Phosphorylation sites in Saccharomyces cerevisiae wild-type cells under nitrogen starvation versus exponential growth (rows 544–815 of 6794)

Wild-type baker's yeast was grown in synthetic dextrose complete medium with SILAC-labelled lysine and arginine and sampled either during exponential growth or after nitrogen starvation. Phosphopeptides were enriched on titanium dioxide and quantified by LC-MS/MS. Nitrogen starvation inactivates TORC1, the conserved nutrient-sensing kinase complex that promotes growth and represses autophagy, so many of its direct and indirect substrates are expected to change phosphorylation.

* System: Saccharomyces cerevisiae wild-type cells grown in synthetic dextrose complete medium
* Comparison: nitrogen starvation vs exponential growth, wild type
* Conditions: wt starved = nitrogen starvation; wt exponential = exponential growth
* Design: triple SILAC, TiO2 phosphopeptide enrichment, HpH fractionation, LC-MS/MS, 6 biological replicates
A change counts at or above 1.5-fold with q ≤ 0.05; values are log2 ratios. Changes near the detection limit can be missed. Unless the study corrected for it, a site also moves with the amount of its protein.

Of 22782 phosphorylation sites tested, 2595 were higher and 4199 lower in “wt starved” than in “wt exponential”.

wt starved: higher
Vesicle-associated membrane protein-associated protein SCS2 (SCS2 S128) [P40075]: +2.3, 2/2 agree; Low-affinity glucose transporter HXT3 (HXT3 S534) [P32466]: +2.3, 5/5 agree; TY1 enhancer activator (TEA1 S228) [P47988]: +2.3, 3/3 agree; 66 kDa U4/U6.U5 small nuclear ribonucleoprotein component (SNU66 S458) [Q12420]: +2.3, 5/5 agree; Palmitoyltransferase ERF2 (ERF2 S13) [Q06551]: +2.3, 5/5 agree; Protein IFH1 (IFH1 S195) [P39520]: +2.3, 6/6 agree; Translation initiation factor eIF2B subunit epsilon (GCD6 S538) [P32501]: +2.3, 6/6 agree; Eukaryotic initiation factor 4F subunit p150 (TIF4631 S526) [P39935]: +2.3, 6/6 agree; Protein WHI3 (WHI3 S491) [P34761]: +2.3, 2/2 agree; Protein phosphatase type 2A regulatory subunit RTS3 (RTS3 S51) [P53289]: +2.3, 6/6 agree; Regulator of the glycerol channel 1 (RGC1 S217) [Q06108]: +2.3, 3/3 agree; Histone promoter control protein 2 (HPC2 T433) [Q01448]: +2.3, 4/4 agree; Syntaxin VAM3 (VAM3 T73 and/or S74) [Q12241]: +2.3, 2/2 agree; Eukaryotic initiation factor 4F subunit p130 (TIF4632 S490) [P39936]: +2.3, 6/6 agree; Uncharacterized protein YDR239C (YDR239C S543) [Q03780]: +2.3, 6/6 agree; Membrane-anchored lipid-binding protein LAM4 (LAM4 S458) [P38800]: +2.3, 6/6 agree; Histidine permease (HIP1 S41) [P06775]: +2.3, 6/6 agree; Protein LDB19 (LDB19 S626) [Q12502]: +2.3, 2/2 agree; Transcriptional regulatory protein GAT1 (GAT1 T297) [P43574]: +2.3, 6/6 agree; Nucleoside transporter FUN26 (FUN26 S293) [P31381]: +2.3, 4/4 agree; Protein LDB19 (LDB19 S782) [Q12502]: +2.3, 6/6 agree; Protein ECM21 (ECM21 S519) [P38167]: +2.3, 4/4 agree; Eukaryotic translation initiation factor 2 subunit alpha (SUI2 S52) [P20459]: +2.3, 6/6 agree; ULP1-interacting protein 4 (UIP4 S189) [Q08926]: +2.3, 6/6 agree.
eIF-2-alpha kinase GCN2 (GCN2 S571) [P15442]: +2.3, 6/6 agree; Phospholipid-transporting ATPase DNF2 (DNF2 T1545) [Q12675]: +2.3, 6/6 agree; Eukaryotic initiation factor 4F subunit p130 (TIF4632 S503) [P39936]: +2.2, 5/5 agree; Ergosteryl-beta-glucosidase (EGH1 S613) [P40566]: +2.2, 6/6 agree; Transcriptional repressor XBP1 (XBP1 T495) [P40489]: +2.2, 3/3 agree; Protein MLF3 (MLF3 S301) [P32047]: +2.2, 5/5 agree; ATP-dependent RNA helicase DBP1 (DBP1 S12) [P24784]: +2.2, 6/6 agree; Isopentenyl-diphosphate delta-isomerase (IDI1 S50) [P15496]: +2.2, 2/2 agree; PHO85 cyclin-7 (PCL7 S61) [P40186]: +2.2, 4/4 agree; Probable transcription factor TDA9 (TDA9 S523) [Q04545]: +2.2, 4/4 agree; High affinity cysteine transporter (YCT1 S15) [Q12235]: +2.2, 4/4 agree; Maintenance of telomere capping protein 4 (MTC4 S403) [P38335]: +2.2, 6/6 agree; Uncharacterized protein YGR237C (YGR237C S712) [P50089]: +2.2, 6/6 agree; M-phase inducer phosphatase (MIH1 S75) [P23748]: +2.2, 2/2 agree; RNA-binding protein VTS1 (VTS1 S33) [Q08831]: +2.2, 3/3 agree; Protein NNF2 (NNF2 S522) [P53253]: +2.2, 6/6 agree; Serine/threonine-protein kinase BCK1/SLK1/SSP31 (BCK1 S270) [Q01389]: +2.2, 3/3 agree; Protein GTS1 (GTS1 S242) [P40956]: +2.2, 4/4 agree; Vacuolar-sorting protein BRO1 (BRO1 S740) [P48582]: +2.2, 6/6 agree; Cytoplasmic tRNA 2-thiolation protein 2 (NCS2 S177) [P53923]: +2.2, 4/4 agree; Protein PAR32 (PAR32 S206) [Q12515]: +2.2, 2/2 agree; Trehalose synthase complex regulatory subunit TSL1 (TSL1 S73) [P38427]: +2.2, 6/6 agree; Protein SSD1 (SSD1 S278) [P24276]: +2.2, 6/6 agree; Kelch repeat-containing protein 1 (KEL1 T618) [P38853]: +2.2, 2/2 agree.
SNF1 protein kinase subunit beta-1 (SIP1 S206) [P32578]: +2.2, 6/6 agree; BEM1-interacting protein 2 (BOI2 S678) [P39969]: +2.2, 6/6 agree; Na(+)/H(+) antiporter (NHA1 T451) [Q99271]: +2.2, 6/6 agree; Eukaryotic translation initiation factor 2 subunit beta (SUI3 T69) [P09064]: +2.2, 6/6 agree; Autophagy-related protein 9 (ATG9 S864) [Q12142]: +2.2, 5/5 agree; Bud site selection protein 9 (BUD9 T376) [P53226]: +2.2, 4/4 agree; Assembly-complementing factor 4 (ACF4 S211) [P47129]: +2.2, 5/5 agree; Zinc finger protein MSN2 (MSN2 S632) [P33748]: +2.2, 5/6 agree; Pantothenate kinase CAB1 (CAB1 S262) [Q04430]: +2.2, 6/6 agree; Serine/threonine-protein kinase HAL5 (HAL5 S235) [P38970]: +2.1, 2/2 agree; mRNA export factor GLE2 (GLE2 T9) [P40066]: +2.1, 6/6 agree; High-affinity glutamine permease (GNP1 T127) [P48813]: +2.1, 6/6 agree; Eukaryotic initiation factor 4F subunit p150 (TIF4631 S892) [P39935]: +2.1, 4/4 agree; Eisosome protein 1 (EIS1 T761) [Q05050]: +2.1, 5/5 agree; Protein IFH1 (IFH1 S194) [P39520]: +2.1, 4/4 agree; Serine/threonine-protein phosphatase PP-Z1 (PPZ1 S203) [P26570]: +2.1, 4/4 agree; Styryl dye vacuolar localization protein 3 (SVL3 S475) [Q03088]: +2.1, 2/2 agree; Tropomyosin-2 (TPM2 S74) [P40414]: +2.1, 2/2 agree; Spindle pole component BBP1 (BBP1 S61) [Q12365]: +2.1, 6/6 agree; Methylenetetrahydrofolate reductase 1 (MET12 S358) [P46151]: +2.1, 5/6 agree; Trafficking protein particle complex II-specific subunit 120 (TRS120 S364) [Q04183]: +2.1, 5/5 agree; Cell morphogenesis protein PAG1 (TAO3 S315) [P40468]: +2.1, 6/6 agree; Peroxisomal membrane protein PEX31 (PEX31 S14) [P53203]: +2.1, 4/4 agree; Zinc finger protein STP3 (STP3 S213) [Q05937]: +2.1, 3/3 agree.
Protein CCC1 (CCC1 S43) [P47818]: +2.1, 4/4 agree; Serine/threonine-protein phosphatase 2B catalytic subunit A2 (CMP2 S309) [P14747]: +2.1, 4/4 agree; Allantoin permease (DAL4 S11) [Q04895]: +2.1, 2/2 agree; Inhibitory regulator protein IRA2 (IRA2 S967) [P19158]: +2.1, 6/6 agree; SNF1 protein kinase subunit beta-1 (SIP1 S200) [P32578]: +2.1, 6/6 agree; Protein disulfide-isomerase (PDI1 S351) [P17967]: +2.1, 6/6 agree; Maintenance of telomere capping protein 4 (MTC4 S69) [P38335]: +2.1, 6/6 agree; Trehalose synthase complex regulatory subunit TSL1 (TSL1 S147) [P38427]: +2.1, 6/6 agree; Serine/threonine-protein phosphatase PP-Z2 (PPZ2 S275) [P33329]: +2.1, 6/6 agree; Transcriptional activator/repressor GIS1 (GIS1 S694) [Q03833]: +2.1, 2/2 agree; Uncharacterized protein YPL108W (YPL108W S19) [Q02872]: +2.1, 3/3 agree; Probable DNA-binding protein SNT1 (SNT1 T123) [P25357]: +2.1, 5/5 agree; eIF-2-alpha kinase GCN2 (GCN2 S572) [P15442]: +2.1, 5/6 agree; Bud site selection protein 9 (BUD9 S379) [P53226]: +2.1, 6/6 agree; Dihydrolipoyllysine-residue acetyltransferase component of pyruvate dehydrogenase complex, mitochondrial (LAT1 S127) [P12695]: +2.1, 3/3 agree; Homoserine O-acetyltransferase (MET2 S255) [P08465]: +2.1, 6/6 agree; Transcription factor AZF1 (AZF1 S321) [P41696]: +2.1, 5/5 agree; Oxysterol-binding protein homolog 3 (OSH3 S424) [P38713]: +2.1, 3/3 agree; Autophagy-related protein 13 (ATG13 S577) [Q06628]: +2.1, 6/6 agree; Protein phosphatase type 2A regulatory subunit RTS3 (RTS3 S55) [P53289]: +2.1, 5/5 agree; Uncharacterized membrane protein YDL180W (YDL180W S214) [Q12301]: +2.1, 4/4 agree; Protein SIP5 (SIP5 S428) [P40210]: +2.1, 6/6 agree; Autophagy-related protein 31 (ATG31 S129) [Q12421]: +2.1, 3/3 agree; Eisosome protein 1 (EIS1 S799) [Q05050]: +2.1, 4/4 agree.
12 kDa heat shock protein (HSP12 T34) [P22943]: +2.0, 4/4 agree; Eukaryotic translation initiation factor 5 (TIF5 S151) [P38431]: +2.0, 6/6 agree; Autophagy-related protein 9 (ATG9 S26) [Q12142]: +2.0, 4/4 agree; Autophagy-related protein 9 (ATG9 S802) [Q12142]: +2.0, 6/6 agree; Prenylated Rab acceptor 1 (YIP3 S18) [P53633]: +2.0, 2/2 agree; Ingression protein 1 (INN1 S398) [P53901]: +2.0, 6/6 agree; Guanine nucleotide-binding protein alpha-2 subunit (GPA2 S80) [P10823]: +2.0, 3/3 agree; Glutaredoxin-2 (GRX2 S91) [P17695]: +2.0, 4/4 agree; Elongation factor 3A (YEF3 T198 and/or T200) [P16521]: +2.0, 2/2 agree; Serine/threonine-protein kinase ATG1 (ATG1 T667) [P53104]: +2.0, 4/5 agree; CCR4-Not complex 3'-5'-exoribonuclease subunit Ccr4 (CCR4 T270) [P31384]: +2.0, 6/6 agree; Uncharacterized membrane protein YMR253C (YMR253C S42) [Q04835]: +2.0, 5/5 agree; Protein WHI4 (WHI4 S31) [Q07655]: +2.0, 3/3 agree; Aspartokinase (HOM3 S344) [P10869]: +2.0, 5/5 agree; Protein MUK1 (MUK1 T498) [Q02866]: +2.0, 6/6 agree; Putative proline--tRNA ligase YHR020W (YHR020W S149) [P38708]: +2.0, 3/3 agree; Protein ROD1 (ROD1 S815) [Q02805]: +2.0, 6/6 agree; Bud site selection protein 22 (BUD22 S462) [Q04347]: +2.0, 3/3 agree; Glutaredoxin-2 (GRX2 S94) [P17695]: +2.0, 3/3 agree; High affinity cysteine transporter (YCT1 S500) [Q12235]: +2.0, 6/6 agree; Transcriptional regulatory protein SIN3 (SIN3 T304) [P22579]: +2.0, 6/6 agree; Actin cytoskeleton-regulatory complex protein PAN1 (PAN1 T1321) [P32521]: +2.0, 6/6 agree; Eukaryotic initiation factor 4F subunit p130 (TIF4632 S486) [P39936]: +2.0, 6/6 agree; Autophagy-related protein 13 (ATG13 S346) [Q06628]: +2.0, 6/6 agree.
Eukaryotic initiation factor 4F subunit p150 (TIF4631 S539) [P39935]: +2.0, 6/6 agree; SNF1-activating kinase 1 (SAK1 S633) [P38990]: +2.0, 6/6 agree; Cell wall assembly regulator SMI1 (SMI1 S197) [P32566]: +2.0, 6/6 agree; Flocculation suppression protein (SFL1 T15) [P20134]: +2.0, 4/4 agree; Protein transport protein DSL1 (DSL1 S408) [P53847]: +2.0, 6/6 agree; 1-phosphatidylinositol 3-phosphate 5-kinase FAB1 (FAB1 T1691) [P34756]: +2.0, 5/5 agree; Fork head protein homolog 2 (FKH2 S832) [P41813]: +2.0, 6/6 agree; ADP-ribosylation factor GTPase-activating protein GCS1 (GCS1 S174) [P35197]: +2.0, 6/6 agree; Vacuole transporter chaperone complex subunit 5 (VTC5 S214) [P38966]: +2.0, 3/3 agree; Phospholipase D1 (SPO14 S143) [P36126]: +2.0, 6/6 agree; PH domain-containing protein YHR131C (YHR131C S571) [P38835]: +2.0, 5/5 agree; Autophagy-related protein 11 (ATG11 S617) [Q12527]: +2.0, 2/2 agree; pH-response regulator protein palF/RIM8 (RIM8 S515) [P53179]: +2.0, 3/3 agree; Autophagy-related protein 13 (ATG13 S535) [Q06628]: +2.0, 6/6 agree; Deadenylation-dependent mRNA-decapping factor PAT1 (PAT1 S9) [P25644]: +2.0, 2/2 agree; Phosphopantothenoylcysteine decarboxylase subunit SIS2 (SIS2 S121) [P36024]: +2.0, 5/5 agree.

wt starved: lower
Nitrogen permease reactivator protein (NPR1 S51) [P22211]: -2.5, 6/6 agree; SNF1-activating kinase 1 (SAK1 S652) [P38990]: -2.5, 6/6 agree; APC/C activator protein CDC20 (CDC20 S52) [P26309]: -2.5, 5/5 agree; F(1)-ATPase inhibitor IF(1), mitochondrial (INH1 S23) [P01097]: -2.5, 6/6 agree; Uncharacterized protein YLR049C (YLR049C S130) [Q12110]: -2.5, 2/2 agree; Ribonucleoside-diphosphate reductase small chain 1 (RNR2 T5) [P09938]: -2.5, 4/4 agree; Forkhead transcription factor HCM1 (HCM1 T447) [P25364]: -2.5, 6/6 agree; Resistance to glucose repression protein 1 (REG1 S344) [Q00816]: -2.5, 5/5 agree; Methionine aminopeptidase 1 (MAP1 T95) [Q01662]: -2.5, 4/4 agree; Protein GZF3 (GZF3 S409) [P42944]: -2.5, 2/2 agree; Nitrogen permease reactivator protein (NPR1 S169) [P22211]: -2.5, 6/6 agree; RNA-binding protein VTS1 (VTS1 S137) [Q08831]: -2.5, 4/4 agree; Protein AFR1 (AFR1 S24) [P33304]: -2.5, 2/2 agree.
Autophagy-related protein 13 (ATG13 S428) [Q06628]: -2.5, 6/6 agree; Nitrogen regulatory protein GLN3 (GLN3 S257) [P18494]: -2.5, 6/6 agree; Serine/threonine-protein kinase TDA1 (TDA1 S525) [Q03533]: -2.5, 5/5 agree; CCR4-NOT transcriptional complex subunit CAF120 (CAF120 S634 and/or S637 and/or S640) [P53836]: -2.5, 2/2 agree; Cell wall assembly regulator SMI1 (SMI1 S365) [P32566]: -2.5, 4/4 agree; Uncharacterized RNA-binding protein YGR250C (YGR250C T486) [P53316]: -2.5, 6/6 agree; WD repeat-containing protein YMR102C (YMR102C T762) [Q03177]: -2.5, 6/6 agree; Regulator of the glycerol channel 1 (RGC1 S765) [Q06108]: -2.5, 5/5 agree; Vacuolar transporter chaperone 3 complex subunit 3 (VTC3 S187) [Q02725]: -2.5, 5/5 agree; Large ribosomal subunit protein uL4m (YML6 S48) [P51998]: -2.5, 2/2 agree; Manganese resistance protein MNR2 (MNR2 T129) [P35724]: -2.5, 6/6 agree; Nuclear fusion protein FUS1 (FUS1 S256) [P11710]: -2.5, 3/3 agree; Homeobox protein YOX1 (YOX1 T132) [P34161]: -2.4, 3/3 agree.
Transcription factor STP1 (STP1 S297) [Q00947]: -2.4, 4/4 agree; Membrane-anchored lipid-binding protein YSP2 (YSP2 S127) [Q06681]: -2.4, 3/3 agree; Pumilio homology domain family member 6 (PUF6 S34) [Q04373]: -2.4, 6/6 agree; SNF1-activating kinase 1 (SAK1 S700) [P38990]: -2.4, 4/4 agree; Forkhead transcription factor HCM1 (HCM1 S275) [P25364]: -2.4, 5/5 agree; Restriction of telomere capping protein 1 (RTC1 S2) [Q08281]: -2.4, 6/6 agree; U4/U6 small nuclear ribonucleoprotein PRP3 (PRP3 T30) [Q03338]: -2.4, 3/3 agree; Kelch repeat-containing protein 1 (KEL1 T604) [P38853]: -2.4, 6/6 agree; Transcriptional regulatory protein DOT6 (DOT6 S553) [P40059]: -2.4, 6/6 agree; Regulatory protein MIG1 (MIG1 S278) [P27705]: -2.4, 6/6 agree; Glutamine sensor PIB2 (PIB2 S113) [P53191]: -2.4, 6/6 agree; Nitrogen permease reactivator protein (NPR1 S304) [P22211]: -2.4, 4/4 agree; Translation initiation factor eIF2B subunit gamma (GCD1 S296) [P09032]: -2.4, 6/6 agree.
Protein GIS3 (GIS3 S252) [Q12418]: -2.4, 4/4 agree; High-affinity potassium transport protein (TRK1 T155) [P12685]: -2.4, 6/6 agree; Protein HLR1 (HLR1 S241) [Q04429]: -2.4, 6/6 agree; Trafficking protein particle complex subunit 31 (TRS31 S112) [Q03337]: -2.4, 6/6 agree; Protein MEH1 (MEH1 S120) [Q02205]: -2.4, 6/6 agree; Vacuolar transporter chaperone complex subunit 2 (VTC2 S583) [P43585]: -2.4, 6/6 agree; Homeobox protein YOX1 (YOX1 S144) [P34161]: -2.4, 4/4 agree; Suppressor protein STM1 (STM1 T81) [P39015]: -2.4, 3/3 agree; Homeobox protein YHP1 (YHP1 S101) [Q04116]: -2.4, 6/6 agree; Homeobox protein YHP1 (YHP1 T293) [Q04116]: -2.4, 5/5 agree; Suppressor of kinetochore protein 1 (SKP1 S45 and/or S51) [P52286]: -2.4, 2/2 agree; Nitrogen permease reactivator protein (NPR1 S136) [P22211]: -2.4, 6/6 agree; Arrestin-related trafficking adapter 6 (ALY1 S659) [P36117]: -2.4, 4/4 agree.
MAP-homologous protein 1 (MHP1 S590) [P43638]: -2.4, 6/6 agree; Zinc finger protein STP4 (STP4 S193) [Q07351]: -2.4, 5/5 agree; Mitochondrial import inner membrane translocase subunit TIM8 (TIM8 S11) [P57744]: -2.4, 6/6 agree; Protein ZDS2 (ZDS2 S94) [P54786]: -2.4, 3/3 agree; 6-phosphofructo-2-kinase 1 (PFK26 S795) [P40433]: -2.4, 6/6 agree; G1/S-specific cyclin CLN2 (CLN2 S369) [P20438]: -2.4, 3/3 agree; Uncharacterized vacuolar membrane protein YNR061C (YNR061C T197) [P53747]: -2.4, 6/6 agree; Forkhead transcription factor HCM1 (HCM1 S453) [P25364]: -2.4, 6/6 agree; Serine/threonine-protein kinase TDA1 (TDA1 S5) [Q03533]: -2.4, 5/5 agree; Regulatory protein SWI4 (SWI4 Y810) [P25302]: -2.4, 3/3 agree; Protein HLR1 (HLR1 T243) [Q04429]: -2.4, 6/6 agree; Nitrogen regulatory protein GLN3 (GLN3 S400) [P18494]: -2.4, 6/6 agree; High-affinity potassium transport protein (TRK1 T165) [P12685]: -2.4, 6/6 agree.
G1/S-specific cyclin CLN2 (CLN2 S412) [P20438]: -2.4, 6/6 agree; Protein ROD1 (ROD1 S823) [Q02805]: -2.4, 6/6 agree; Protein GVP36 (GVP36 S145) [P40531]: -2.4, 6/6 agree; G1/S-specific cyclin CLN3 (CLN3 S534) [P13365]: -2.4, 3/3 agree; Negative cofactor 2 complex subunit alpha (BUR6 T75) [P40096]: -2.4, 5/5 agree; Manganese resistance protein MNR2 (MNR2 S116) [P35724]: -2.4, 4/4 agree; Cytokinesis protein 3 (CYK3 T372) [Q07533]: -2.4, 3/3 agree; GTPase-interacting component 2 (GIC2 T320) [Q06648]: -2.4, 6/6 agree; Serine/threonine-protein kinase SKY1 (SKY1 S449) [Q03656]: -2.4, 6/6 agree; Non-homologous end-joining factor LIF1 (LIF1 T271) [P53150]: -2.4, 2/2 agree; Glucose transport transcription regulator RGT1 (RGT1 S599) [P32862]: -2.3, 6/6 agree; Serine/threonine-protein kinase BCK1/SLK1/SSP31 (BCK1 S1335) [Q01389]: -2.3, 3/3 agree; Transcriptional regulatory protein GAT1 (GAT1 S420) [P43574]: -2.3, 4/4 agree.
Heat shock transcription factor (HSF1 S545) [P10961]: -2.3, 6/6 agree; Mediator of RNA polymerase II transcription subunit 1 (MED1 S419) [Q12321]: -2.3, 2/2 agree; Nucleoporin NUP1 (NUP1 T156) [P20676]: -2.3, 4/4 agree; Activator of SKN7 protein 10 (ASK10 S974) [P48361]: -2.3, 6/6 agree; Aconitate hydratase, mitochondrial (ACO1 S386) [P19414]: -2.3, 6/6 agree; Protein DSE1 (DSE1 S48) [P40077]: -2.3, 2/2 agree; Uncharacterized protein YGR237C (YGR237C S708) [P50089]: -2.3, 6/6 agree; Protein ATC1/LIC4 (ATC1 S43) [Q04005]: -2.3, 4/4 agree; UPF0508 protein YJR030C (YJR030C T436) [P47101]: -2.3, 3/3 agree; Protein MAM3 (MAM3 S614) [Q12296]: -2.3, 6/6 agree; Suppressor of yeast profilin deletion (SYP1 T862) [P25623]: -2.3, 2/2 agree; Glutamine sensor PIB2 (PIB2 S46) [P53191]: -2.3, 3/3 agree; RNA-binding protein PIN4 (PIN4 S640) [P34217]: -2.3, 5/5 agree.
Pyruvate dehydrogenase complex protein X component, mitochondrial (PDX1 T154) [P16451]: -2.3, 4/4 agree; Uncharacterized RNA-binding protein YGR250C (YGR250C S482) [P53316]: -2.3, 6/6 agree; Restriction of telomere capping protein 1 (RTC1 S11) [Q08281]: -2.3, 6/6 agree; Target of rapamycin complex 1 subunit TCO89 (TCO89 S138) [Q08921]: -2.3, 6/6 agree; UPF0508 protein YJR030C (YJR030C S401) [P47101]: -2.3, 2/2 agree; Serine/threonine protein kinase KIN1 (KIN1 T565) [P13185]: -2.3, 6/6 agree; Halotolerance protein HAL1 (HAL1 T234) [Q01766]: -2.3, 4/4 agree; Protein GIS3 (GIS3 S258) [Q12418]: -2.3, 2/2 agree; Poly(A) RNA polymerase protein 2 (PAP2 S107) [P53632]: -2.3, 2/2 agree; Protein STB3 (STB3 S337) [Q12427]: -2.3, 6/6 agree; ATP-dependent RNA helicase MSS116, mitochondrial (MSS116 S658) [P15424]: -2.3, 2/2 agree; Axial budding pattern protein 2 (AXL2 S605) [P38928]: -2.3, 5/5 agree; G1-specific transcription factors activator MSA1 (MSA1 S505) [Q08471]: -2.3, 6/6 agree.
Serine/threonine-protein kinase TDA1 (TDA1 S7) [Q03533]: -2.3, 3/3 agree; NADH kinase POS5, mitochondrial (POS5 S18) [Q06892]: -2.3, 2/2 agree; Serine/threonine-protein kinase BCK1/SLK1/SSP31 (BCK1 S904) [Q01389]: -2.3, 5/5 agree; Protein SKG3 (SKG3 S954) [Q06315]: -2.3, 6/6 agree; Antagonist of mitotic exit network protein 1 (AMN1 S8) [P38285]: -2.3, 6/6 agree; MAP kinase kinase kinase SSK2 (SSK2 S2) [P53599]: -2.3, 2/2 agree; Serine/threonine-protein kinase Haspin homolog ALK1 (ALK1 T172) [P43633]: -2.3, 6/6 agree; Uncharacterized protein YDL129W (YDL129W T15) [Q07555]: -2.3, 4/4 agree; Flavin carrier protein 1 (FLC1 S640) [Q08967]: -2.3, 6/6 agree; Uncharacterized protein YLR049C (YLR049C S116) [Q12110]: -2.3, 2/2 agree; Uncharacterized protein YDL129W (YDL129W S30) [Q07555]: -2.3, 2/2 agree; GTPase-activating protein SAC7 (SAC7 S465) [P17121]: -2.3, 6/6 agree; SNF1 protein kinase subunit beta-3 (GAL83 S12) [Q04739]: -2.3, 6/6 agree.
Zinc finger protein STP3 (STP3 S105) [Q05937]: -2.3, 3/3 agree; Protein SPT21 (SPT21 S168) [P35209]: -2.3, 2/2 agree; Protein GIS3 (GIS3 S177) [Q12418]: -2.3, 4/4 agree; ATF/CREB activator 2 (CST6 S407) [P40535]: -2.3, 5/5 agree; Serine/threonine-protein kinase TDA1 (TDA1 S383) [Q03533]: -2.3, 5/6 agree; Nitrogen network kinase 1 (NNK1 S689) [P36003]: -2.3, 6/6 agree; Vacuolar amino acid transporter 3 (AVT3 S221) [P36062]: -2.3, 6/6 agree; Protein HLR1 (HLR1 S387) [Q04429]: -2.3, 3/3 agree; Protein transport protein SEC31 (SEC31 S974) [P38968]: -2.3, 6/6 agree; Serine/threonine-protein kinase HAL5 (HAL5 S63) [P38970]: -2.3, 6/6 agree; Protein UGX2 (UGX2 S186) [P32772]: -2.3, 6/6 agree; Protein LDB19 (LDB19 T126) [Q12502]: -2.2, 3/3 agree; Transcription factor RLM1 (RLM1 T205) [Q12224]: -2.2, 3/3 agree.
Serine/threonine-protein kinase SCH9 (SCH9 S711) [P11792]: -2.2, 6/6 agree; Small ribosomal subunit protein uS3 (RPS3 T231) [P05750]: -2.2, 6/6 agree; Protein EAP1 (EAP1 S30) [P36041]: -2.2, 6/6 agree; Vacuolar protein-sorting-associated protein 36 (VPS36 S327) [Q06696]: -2.2, 5/5 agree; Nitrogen network kinase 1 (NNK1 S687) [P36003]: -2.2, 6/6 agree; Uridine kinase (URK1 S17) [P27515]: -2.2, 2/2 agree.